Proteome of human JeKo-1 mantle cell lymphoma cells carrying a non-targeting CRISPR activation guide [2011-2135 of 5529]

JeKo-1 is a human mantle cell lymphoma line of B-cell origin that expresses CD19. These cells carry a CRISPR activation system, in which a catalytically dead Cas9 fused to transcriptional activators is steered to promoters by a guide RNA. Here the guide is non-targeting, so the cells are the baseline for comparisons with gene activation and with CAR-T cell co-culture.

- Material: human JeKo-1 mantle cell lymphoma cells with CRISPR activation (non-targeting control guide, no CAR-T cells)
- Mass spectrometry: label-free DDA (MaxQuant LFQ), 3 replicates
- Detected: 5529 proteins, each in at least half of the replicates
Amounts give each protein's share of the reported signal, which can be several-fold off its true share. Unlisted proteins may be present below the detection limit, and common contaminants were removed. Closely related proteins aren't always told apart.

{"Rank": 2011, "Gene": "MRPL1", "Accession": "Q9BYD6", "Protein": "Large ribosomal subunit protein uL1m", "Amount (ppm)": 54}
{"Rank": 2012, "Gene": "DHPS", "Accession": "P49366", "Protein": "Deoxyhypusine synthase", "Amount (ppm)": 54}
{"Rank": 2013, "Gene": "CALU", "Accession": "O43852", "Protein": "Calumenin", "Amount (ppm)": 54}
{"Rank": 2014, "Gene": "GMPR2", "Accession": "Q9P2T1", "Protein": "GMP reductase 2", "Amount (ppm)": 54}
{"Rank": 2015, "Gene": "PEA15", "Accession": "Q15121", "Protein": "Astrocytic phosphoprotein PEA-15", "Amount (ppm)": 54}
{"Rank": 2016, "Gene": "CUL3", "Accession": "Q13618", "Protein": "Cullin-3", "Amount (ppm)": 54}
{"Rank": 2017, "Gene": "SRSF11", "Accession": "Q05519", "Protein": "Serine/arginine-rich splicing factor 11", "Amount (ppm)": 54}
{"Rank": 2018, "Gene": "COX7A2", "Accession": "P14406", "Protein": "Cytochrome c oxidase subunit 7A2, mitochondrial", "Amount (ppm)": 54}
{"Rank": 2019, "Gene": "BICD2", "Accession": "Q8TD16", "Protein": "Protein bicaudal D homolog 2", "Amount (ppm)": 54}
{"Rank": 2020, "Gene": "PSMD10", "Accession": "O75832", "Protein": "26S proteasome non-ATPase regulatory subunit 10", "Amount (ppm)": 54}
{"Rank": 2021, "Gene": "MED17", "Accession": "Q9NVC6", "Protein": "Mediator of RNA polymerase II transcription subunit 17", "Amount (ppm)": 54}
{"Rank": 2022, "Gene": "CCDC22", "Accession": "O60826", "Protein": "Coiled-coil domain-containing protein 22", "Amount (ppm)": 54}
{"Rank": 2023, "Gene": "ZNF638", "Accession": "Q14966", "Protein": "Zinc finger protein 638", "Amount (ppm)": 54}
{"Rank": 2024, "Gene": "TMED10", "Accession": "P49755", "Protein": "Transmembrane emp24 domain-containing protein 10", "Amount (ppm)": 54}
{"Rank": 2025, "Gene": "TUBGCP2", "Accession": "Q9BSJ2", "Protein": "Gamma-tubulin complex component 2", "Amount (ppm)": 54}
{"Rank": 2026, "Gene": "PSMB10", "Accession": "P40306", "Protein": "Proteasome subunit beta type-10", "Amount (ppm)": 54}
{"Rank": 2027, "Gene": "SPR", "Accession": "P35270", "Protein": "Sepiapterin reductase", "Amount (ppm)": 54}
{"Rank": 2028, "Gene": "ALOX5", "Accession": "P09917", "Protein": "Polyunsaturated fatty acid 5-lipoxygenase", "Amount (ppm)": 54}
{"Rank": 2029, "Gene": "SCP2", "Accession": "P22307", "Protein": "Sterol carrier protein 2", "Amount (ppm)": 54}
{"Rank": 2030, "Gene": "FIP1L1", "Accession": "Q6UN15", "Protein": "Pre-mRNA 3'-end-processing factor FIP1", "Amount (ppm)": 54}
{"Rank": 2031, "Gene": "ABR", "Accession": "Q12979", "Protein": "Active breakpoint cluster region-related protein", "Amount (ppm)": 54}
{"Rank": 2032, "Gene": "DIDO1", "Accession": "Q9BTC0", "Protein": "Death-inducer obliterator 1", "Amount (ppm)": 53}
{"Rank": 2033, "Gene": "BAZ1A", "Accession": "Q9NRL2", "Protein": "Bromodomain adjacent to zinc finger domain protein 1A", "Amount (ppm)": 53}
{"Rank": 2034, "Gene": "RNF2", "Accession": "Q99496", "Protein": "E3 ubiquitin-protein ligase RING2", "Amount (ppm)": 53}
{"Rank": 2035, "Gene": "PGRMC1", "Accession": "O00264", "Protein": "Membrane-associated progesterone receptor component 1", "Amount (ppm)": 53}
{"Rank": 2036, "Gene": "PIK3R1", "Accession": "P27986", "Protein": "Phosphatidylinositol 3-kinase regulatory subunit alpha", "Amount (ppm)": 53}
{"Rank": 2037, "Gene": "CD81", "Accession": "P60033", "Protein": "CD81 antigen", "Amount (ppm)": 53}
{"Rank": 2038, "Gene": "MRPS7", "Accession": "Q9Y2R9", "Protein": "Small ribosomal subunit protein uS7m", "Amount (ppm)": 53}
{"Rank": 2039, "Gene": "SPOUT1", "Accession": "Q5T280", "Protein": "28S rRNA (uridine-N(3))-methyltransferase", "Amount (ppm)": 53}
{"Rank": 2040, "Gene": "NLN", "Accession": "Q9BYT8", "Protein": "Neurolysin, mitochondrial", "Amount (ppm)": 53}
{"Rank": 2041, "Gene": "SMNDC1", "Accession": "O75940", "Protein": "Survival of motor neuron-related-splicing factor 30", "Amount (ppm)": 53}
{"Rank": 2042, "Gene": "PPIL4", "Accession": "Q8WUA2", "Protein": "Peptidyl-prolyl cis-trans isomerase-like 4", "Amount (ppm)": 53}
{"Rank": 2043, "Gene": "JPT2", "Accession": "Q9H910", "Protein": "Jupiter microtubule associated homolog 2", "Amount (ppm)": 53}
{"Rank": 2044, "Gene": "WNK1", "Accession": "Q9H4A3", "Protein": "Serine/threonine-protein kinase WNK1", "Amount (ppm)": 53}
{"Rank": 2045, "Gene": "ATP6V1H", "Accession": "Q9UI12", "Protein": "V-type proton ATPase subunit H", "Amount (ppm)": 53}
{"Rank": 2046, "Gene": "CAPZA2", "Accession": "P47755", "Protein": "F-actin-capping protein subunit alpha-2", "Amount (ppm)": 53}
{"Rank": 2047, "Gene": "HTATSF1", "Accession": "O43719", "Protein": "17S U2 SnRNP complex component HTATSF1", "Amount (ppm)": 53}
{"Rank": 2048, "Gene": "CCDC86", "Accession": "Q9H6F5", "Protein": "Coiled-coil domain-containing protein 86", "Amount (ppm)": 53}
{"Rank": 2049, "Gene": "AARSD1", "Accession": "Q9BTE6", "Protein": "Alanyl-tRNA editing protein Aarsd1", "Amount (ppm)": 53}
{"Rank": 2050, "Gene": "HDAC6", "Accession": "Q9UBN7", "Protein": "Protein deacetylase HDAC6", "Amount (ppm)": 53}
{"Rank": 2051, "Gene": "PPP4C", "Accession": "P60510", "Protein": "Serine/threonine-protein phosphatase 4 catalytic subunit", "Amount (ppm)": 53}
{"Rank": 2052, "Gene": "HAX1", "Accession": "O00165", "Protein": "HCLS1-associated protein X-1", "Amount (ppm)": 53}
{"Rank": 2053, "Gene": "SUPV3L1", "Accession": "Q8IYB8", "Protein": "ATP-dependent RNA helicase SUPV3L1, mitochondrial", "Amount (ppm)": 53}
{"Rank": 2054, "Gene": "RNF114", "Accession": "Q9Y508", "Protein": "E3 ubiquitin-protein ligase RNF114", "Amount (ppm)": 53}
{"Rank": 2055, "Gene": "RAB2A", "Accession": "P61019", "Protein": "Ras-related protein Rab-2A", "Amount (ppm)": 53}
{"Rank": 2056, "Gene": "BCAP31", "Accession": "P51572", "Protein": "B-cell receptor-associated protein 31", "Amount (ppm)": 53}
{"Rank": 2057, "Gene": "DOCK10", "Accession": "Q96BY6", "Protein": "Dedicator of cytokinesis protein 10", "Amount (ppm)": 53}
{"Rank": 2058, "Gene": "MTDH", "Accession": "Q86UE4", "Protein": "Protein LYRIC", "Amount (ppm)": 53}
{"Rank": 2059, "Gene": "SF3B4", "Accession": "Q15427", "Protein": "Splicing factor 3B subunit 4", "Amount (ppm)": 53}
{"Rank": 2060, "Gene": "ANKFY1", "Accession": "Q9P2R3", "Protein": "Rabankyrin-5", "Amount (ppm)": 53}
{"Rank": 2061, "Gene": "TXNDC9", "Accession": "O14530", "Protein": "Thioredoxin domain-containing protein 9", "Amount (ppm)": 53}
{"Rank": 2062, "Gene": "PRKAR2A", "Accession": "P13861", "Protein": "cAMP-dependent protein kinase type II-alpha regulatory subunit", "Amount (ppm)": 52}
{"Rank": 2063, "Gene": "TRMT10C", "Accession": "Q7L0Y3", "Protein": "tRNA methyltransferase 10 homolog C", "Amount (ppm)": 52}
{"Rank": 2064, "Gene": "HIP1R", "Accession": "O75146", "Protein": "Huntingtin-interacting protein 1-related protein", "Amount (ppm)": 52}
{"Rank": 2065, "Gene": "MYG1", "Accession": "Q9HB07", "Protein": "MYG1 exonuclease", "Amount (ppm)": 52}
{"Rank": 2066, "Gene": "ELP3", "Accession": "Q9H9T3", "Protein": "Elongator complex protein 3", "Amount (ppm)": 52}
{"Rank": 2067, "Gene": "MRPS22", "Accession": "P82650", "Protein": "Small ribosomal subunit protein mS22", "Amount (ppm)": 52}
{"Rank": 2068, "Gene": "KGD4", "Accession": "P82909", "Protein": "Alpha-ketoglutarate dehydrogenase component 4", "Amount (ppm)": 52}
{"Rank": 2069, "Gene": "USP36", "Accession": "Q9P275", "Protein": "Ubiquitin carboxyl-terminal hydrolase 36", "Amount (ppm)": 52}
{"Rank": 2070, "Gene": "UBXN7", "Accession": "O94888", "Protein": "UBX domain-containing protein 7", "Amount (ppm)": 52}
{"Rank": 2071, "Gene": "CYB5R3", "Accession": "P00387", "Protein": "NADH-cytochrome b5 reductase 3", "Amount (ppm)": 52}
{"Rank": 2072, "Gene": "PIP4K2C", "Accession": "Q8TBX8", "Protein": "Phosphatidylinositol 5-phosphate 4-kinase type-2 gamma", "Amount (ppm)": 52}
{"Rank": 2073, "Gene": "INTS1", "Accession": "Q8N201", "Protein": "Integrator complex subunit 1", "Amount (ppm)": 51}
{"Rank": 2074, "Gene": "IFIT3", "Accession": "O14879", "Protein": "Interferon-induced protein with tetratricopeptide repeats 3", "Amount (ppm)": 51}
{"Rank": 2075, "Gene": "KPNA6", "Accession": "O60684", "Protein": "Importin subunit alpha-7", "Amount (ppm)": 51}
{"Rank": 2076, "Gene": "TXLNG", "Accession": "Q9NUQ3", "Protein": "Gamma-taxilin", "Amount (ppm)": 51}
{"Rank": 2077, "Gene": "VPS52", "Accession": "Q8N1B4", "Protein": "Vacuolar protein sorting-associated protein 52 homolog", "Amount (ppm)": 51}
{"Rank": 2078, "Gene": "ILK", "Accession": "Q13418", "Protein": "Scaffold protein ILK", "Amount (ppm)": 51}
{"Rank": 2079, "Gene": "NUDCD2", "Accession": "Q8WVJ2", "Protein": "NudC domain-containing protein 2", "Amount (ppm)": 51}
{"Rank": 2080, "Gene": "DNAJA4", "Accession": "Q8WW22", "Protein": "DnaJ homolog subfamily A member 4", "Amount (ppm)": 51}
{"Rank": 2081, "Gene": "GRSF1", "Accession": "Q12849", "Protein": "G-rich sequence factor 1", "Amount (ppm)": 51}
{"Rank": 2082, "Gene": "THOC7", "Accession": "Q6I9Y2", "Protein": "THO complex subunit 7", "Amount (ppm)": 51}
{"Rank": 2083, "Gene": "SCFD1", "Accession": "Q8WVM8", "Protein": "Sec1 family domain-containing protein 1", "Amount (ppm)": 51}
{"Rank": 2084, "Gene": "ZC3HC1", "Accession": "Q86WB0", "Protein": "Zinc finger C3HC-type protein 1", "Amount (ppm)": 51}
{"Rank": 2085, "Gene": "GAB1", "Accession": "Q13480", "Protein": "GRB2-associated-binding protein 1", "Amount (ppm)": 51}
{"Rank": 2086, "Gene": "DHX29", "Accession": "Q7Z478", "Protein": "ATP-dependent RNA helicase DHX29", "Amount (ppm)": 51}
{"Rank": 2087, "Gene": "WDR46", "Accession": "O15213", "Protein": "WD repeat-containing protein 46", "Amount (ppm)": 51}
{"Rank": 2088, "Gene": "NEMF", "Accession": "O60524", "Protein": "Ribosome quality control complex subunit NEMF", "Amount (ppm)": 51}
{"Rank": 2089, "Gene": "S100A6", "Accession": "P06703", "Protein": "Protein S100-A6", "Amount (ppm)": 51}
{"Rank": 2090, "Gene": "MRPL37", "Accession": "Q9BZE1", "Protein": "Large ribosomal subunit protein mL37", "Amount (ppm)": 50}
{"Rank": 2091, "Gene": "KAT7", "Accession": "O95251", "Protein": "Histone acetyltransferase KAT7", "Amount (ppm)": 50}
{"Rank": 2092, "Gene": "APMAP", "Accession": "Q9HDC9", "Protein": "Adipocyte plasma membrane-associated protein", "Amount (ppm)": 50}
{"Rank": 2093, "Gene": "AMDHD2", "Accession": "Q9Y303", "Protein": "N-acetylglucosamine-6-phosphate deacetylase", "Amount (ppm)": 50}
{"Rank": 2094, "Gene": "OTULIN", "Accession": "Q96BN8", "Protein": "Ubiquitin thioesterase otulin", "Amount (ppm)": 50}
{"Rank": 2095, "Gene": "FAM98B", "Accession": "Q52LJ0", "Protein": "Protein FAM98B", "Amount (ppm)": 50}
{"Rank": 2096, "Gene": "IRF2BP1", "Accession": "Q8IU81", "Protein": "Interferon regulatory factor 2-binding protein 1", "Amount (ppm)": 50}
{"Rank": 2097, "Gene": "AMPD2", "Accession": "Q01433", "Protein": "AMP deaminase 2", "Amount (ppm)": 50}
{"Rank": 2098, "Gene": "TIMM9", "Accession": "Q9Y5J7", "Protein": "Mitochondrial import inner membrane translocase subunit Tim9", "Amount (ppm)": 50}
{"Rank": 2099, "Gene": "CTDSPL2", "Accession": "Q05D32", "Protein": "CTD small phosphatase-like protein 2", "Amount (ppm)": 50}
{"Rank": 2100, "Gene": "MRPL46", "Accession": "Q9H2W6", "Protein": "Large ribosomal subunit protein mL46", "Amount (ppm)": 50}
{"Rank": 2101, "Gene": "TDRD7", "Accession": "Q8NHU6", "Protein": "Tudor domain-containing protein 7", "Amount (ppm)": 50}
{"Rank": 2102, "Gene": "LRWD1", "Accession": "Q9UFC0", "Protein": "Leucine-rich repeat and WD repeat-containing protein 1", "Amount (ppm)": 50}
{"Rank": 2103, "Gene": "METTL3", "Accession": "Q86U44", "Protein": "N(6)-adenosine-methyltransferase catalytic subunit METTL3", "Amount (ppm)": 50}
{"Rank": 2104, "Gene": "LSM3", "Accession": "P62310", "Protein": "U6 snRNA-associated Sm-like protein LSm3", "Amount (ppm)": 50}
{"Rank": 2105, "Gene": "HSDL2", "Accession": "Q6YN16", "Protein": "Hydroxysteroid dehydrogenase-like protein 2", "Amount (ppm)": 50}
{"Rank": 2106, "Gene": "GMDS", "Accession": "O60547", "Protein": "GDP-mannose 4,6 dehydratase", "Amount (ppm)": 50}
{"Rank": 2107, "Gene": "ATP1A3", "Accession": "P13637", "Protein": "Sodium/potassium-transporting ATPase subunit alpha-3", "Amount (ppm)": 50}
{"Rank": 2108, "Gene": "PARN", "Accession": "O95453", "Protein": "Poly(A)-specific ribonuclease PARN", "Amount (ppm)": 50}
{"Rank": 2109, "Gene": "SH3GL1", "Accession": "Q99961", "Protein": "Endophilin-A2", "Amount (ppm)": 50}
{"Rank": 2110, "Gene": "ITGB1", "Accession": "P05556", "Protein": "Integrin beta-1", "Amount (ppm)": 50}
{"Rank": 2111, "Gene": "ENOPH1", "Accession": "Q9UHY7", "Protein": "Enolase-phosphatase E1", "Amount (ppm)": 50}
{"Rank": 2112, "Gene": "MRPL53", "Accession": "Q96EL3", "Protein": "Large ribosomal subunit protein mL53", "Amount (ppm)": 50}
{"Rank": 2113, "Gene": "LANCL2", "Accession": "Q9NS86", "Protein": "LanC-like protein 2", "Amount (ppm)": 50}
{"Rank": 2114, "Gene": "CPNE3", "Accession": "O75131", "Protein": "Copine-3", "Amount (ppm)": 49}
{"Rank": 2115, "Gene": "LDB3", "Accession": "O75112", "Protein": "LIM domain-binding protein 3", "Amount (ppm)": 49}
{"Rank": 2116, "Gene": "ZYX", "Accession": "Q15942", "Protein": "Zyxin", "Amount (ppm)": 49}
{"Rank": 2117, "Gene": "NDUFA10", "Accession": "O95299", "Protein": "NADH dehydrogenase [ubiquinone] 1 alpha subcomplex subunit 10, mitochondrial", "Amount (ppm)": 49}
{"Rank": 2118, "Gene": "COASY", "Accession": "Q13057", "Protein": "Bifunctional coenzyme A synthase", "Amount (ppm)": 49}
{"Rank": 2119, "Gene": "GNE", "Accession": "Q9Y223", "Protein": "Bifunctional UDP-N-acetylglucosamine 2-epimerase/N-acetylmannosamine kinase", "Amount (ppm)": 49}
{"Rank": 2120, "Gene": "ADISSP", "Accession": "Q9GZN8", "Protein": "Adipose-secreted signaling protein", "Amount (ppm)": 49}
{"Rank": 2121, "Gene": "QTRT1", "Accession": "Q9BXR0", "Protein": "Queuine tRNA-ribosyltransferase catalytic subunit 1", "Amount (ppm)": 49}
{"Rank": 2122, "Gene": "ERLIN2", "Accession": "O94905", "Protein": "Erlin-2", "Amount (ppm)": 49}
{"Rank": 2123, "Gene": "SPTLC1", "Accession": "O15269", "Protein": "Serine palmitoyltransferase 1", "Amount (ppm)": 49}
{"Rank": 2124, "Gene": "ZCCHC8", "Accession": "Q6NZY4", "Protein": "Zinc finger CCHC domain-containing protein 8", "Amount (ppm)": 49}
{"Rank": 2125, "Gene": "TAP2", "Accession": "Q03519", "Protein": "Antigen peptide transporter 2", "Amount (ppm)": 49}
{"Rank": 2126, "Gene": "ARID2", "Accession": "Q68CP9", "Protein": "AT-rich interactive domain-containing protein 2", "Amount (ppm)": 49}
{"Rank": 2127, "Gene": "GNA13", "Accession": "Q14344", "Protein": "Guanine nucleotide-binding protein subunit alpha-13", "Amount (ppm)": 49}
{"Rank": 2128, "Gene": "VPS51", "Accession": "Q9UID3", "Protein": "Vacuolar protein sorting-associated protein 51 homolog", "Amount (ppm)": 49}
{"Rank": 2129, "Gene": "PRRC2A", "Accession": "P48634", "Protein": "Protein PRRC2A", "Amount (ppm)": 49}
{"Rank": 2130, "Gene": "MTX1", "Accession": "Q13505", "Protein": "Metaxin-1", "Amount (ppm)": 49}
{"Rank": 2131, "Gene": "MYO1G", "Accession": "B0I1T2", "Protein": "Unconventional myosin-Ig", "Amount (ppm)": 49}
{"Rank": 2132, "Gene": "SURF6", "Accession": "O75683", "Protein": "Surfeit locus protein 6", "Amount (ppm)": 49}
{"Rank": 2133, "Gene": "VTA1", "Accession": "Q9NP79", "Protein": "Vacuolar protein sorting-associated protein VTA1 homolog", "Amount (ppm)": 49}
{"Rank": 2134, "Gene": "POLR2C", "Accession": "P19387", "Protein": "DNA-directed RNA polymerase II subunit RPB3", "Amount (ppm)": 49}
{"Rank": 2135, "Gene": "NRDC", "Accession": "O43847", "Protein": "Nardilysin", "Amount (ppm)": 49}